Serum metabolites in Swiss Webster mice colonized with a six-member gut community versus germ-free mice

Germ-free Swiss Webster mice were colonized for four weeks with a defined community of six human gut bacteria. The community was Bacteroides thetaiotaomicron, Collinsella aerofaciens, Eubacterium rectale, Parabacteroides distasonis, Edwardsiella tarda and Clostridium sporogenes, and these mice were compared with germ-free controls. Of the six, C. sporogenes is a known producer of indolepropionic acid, which it makes from tryptophan. Serum was profiled by HILIC LC-MS in positive mode.

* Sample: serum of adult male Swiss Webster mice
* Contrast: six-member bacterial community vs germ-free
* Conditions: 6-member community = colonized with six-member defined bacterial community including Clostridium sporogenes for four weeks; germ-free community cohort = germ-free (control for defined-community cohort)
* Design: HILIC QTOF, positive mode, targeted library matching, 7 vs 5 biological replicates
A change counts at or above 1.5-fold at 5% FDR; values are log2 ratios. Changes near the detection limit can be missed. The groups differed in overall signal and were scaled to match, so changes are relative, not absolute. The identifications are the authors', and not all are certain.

Of 61 compounds compared, 1 was higher and none lower in “6-member community” than in “germ-free community cohort”.

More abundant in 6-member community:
* Indolepropionic acid; +6.4, 3/3 agree, q=0.002

Indolepropionic acid is almost entirely a product of gut bacteria, made from dietary tryptophan by reductive pathways such as the one in Clostridium sporogenes. Mice carrying C. sporogenes alone show the same rise, while a community that lacks it does not. This makes C. sporogenes the likely source.